CAR 22:3

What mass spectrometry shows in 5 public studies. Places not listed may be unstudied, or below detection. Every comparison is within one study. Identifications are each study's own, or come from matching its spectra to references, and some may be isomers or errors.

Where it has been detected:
  skeletal muscle (Mus musculus)  2 studies
  liver (Mus musculus)  2 studies
  blood (Homo sapiens)  1 study
  intestinal epithelial cells (Mus musculus)  1 study
  brain (Mus musculus)  1 study

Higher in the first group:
  intestinal epithelial cells from the proximal small intestine of adult Dars2 fl/fl mice; Dars2 knockout vs control, both Dars2 fl/fl mice given tamoxifen: 44x (n=8)